XP_001928912.1 – alpha-centractin in Sus scrofa

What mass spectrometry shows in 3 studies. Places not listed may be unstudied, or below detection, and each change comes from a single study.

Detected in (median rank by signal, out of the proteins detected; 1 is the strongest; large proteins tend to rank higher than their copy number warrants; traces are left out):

* muscle satellite cells | no. 460 of 2700 (1 study)
* skeletal muscle (thigh) | no. 730 of 1700 (1 study)
* skeletal muscle | no. 760 of 1800 (2 studies, 720 to 800)
* heart | no. 790 of 1700 (1 study)
* skeletal muscle (upper arm) | no. 800 of 1600 (1 study)